Title: SERPINA4 Serpin family A member 4, Canis lupus [F1PHN8]

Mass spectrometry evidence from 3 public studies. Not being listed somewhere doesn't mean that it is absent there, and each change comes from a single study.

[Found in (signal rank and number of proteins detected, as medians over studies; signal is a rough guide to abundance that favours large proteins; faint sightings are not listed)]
* blood plasma: rank 120 of 220 (1 study)
* cerebrospinal fluid: rank 290 of 1000 (1 study)

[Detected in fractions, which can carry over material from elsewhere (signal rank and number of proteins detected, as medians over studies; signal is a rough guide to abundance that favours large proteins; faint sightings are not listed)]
* blood serum, depleted of abundant proteins: rank 80 of 370 (1 study)
* cerebrospinal fluid, SEC fraction 5: rank 210 of 1200 (1 study)
* cerebrospinal fluid, SEC fraction 4: rank 210 of 1100 (1 study)
* cerebrospinal fluid, depleted of abundant proteins: rank 240 of 1100 (1 study)
* cerebrospinal fluid, extracellular vesicles: rank 380 of 1300 (1 study)